== Sulfate transporter CysZ (cysZ) in Pseudomonas putida ==

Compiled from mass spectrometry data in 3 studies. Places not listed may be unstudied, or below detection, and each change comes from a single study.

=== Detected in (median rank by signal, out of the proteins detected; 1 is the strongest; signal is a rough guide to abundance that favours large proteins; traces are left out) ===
  cultured cells [rank 2500 of 3700 (1 study)]

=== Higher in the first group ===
  isoprenol vs no isoprenol [Pseudomonas putida KT2440 strain HGL0638 cultured in M9 glucose medium]: 3× (n=3)
  isoprenol vs no isoprenol [Pseudomonas putida KT2440 strain HGL0640 cultured in M9 glucose medium]: 1.9× (n=3)
  gacA E197K and fabB L77P double mutant vs parental strain, both grown in 100 mM acetate [genome-reduced Pseudomonas putida KT2440 SEM1.4 cells grown on acetate minimal medium]: quantified only in Double mutant (n=4)